== Plasmodium falciparum CBP2, CX3CL1-binding protein 2 [Q8IEJ0] ==

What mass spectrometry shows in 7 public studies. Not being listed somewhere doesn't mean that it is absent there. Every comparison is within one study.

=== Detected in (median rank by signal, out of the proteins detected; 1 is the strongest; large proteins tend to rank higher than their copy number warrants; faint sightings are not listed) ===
- cultured cells [no. 800 of 3500 (3 studies, 230 to 1200)]
- asexual blood stage (Plasmodium falciparum with Homo sapiens) [no. 1000 of 5900 (1 study)]
- ookinetes [no. 670 of 1400 (1 study)]
- gametocytes [no. 1200 of 3300 (2 studies, 740 to 1600)]

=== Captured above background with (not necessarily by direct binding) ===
- probe pull-downs from saponin-freed Plasmodium falciparum 3D7 blood-stage parasites | probe 1590 pull-down vs DMSO control | quantified only in probe 1590 (n=3)
- probe pull-downs from saponin-freed Plasmodium falciparum 3D7 blood-stage parasites | probe 1591 pull-down vs DMSO control | quantified only in probe 1591 (n=3)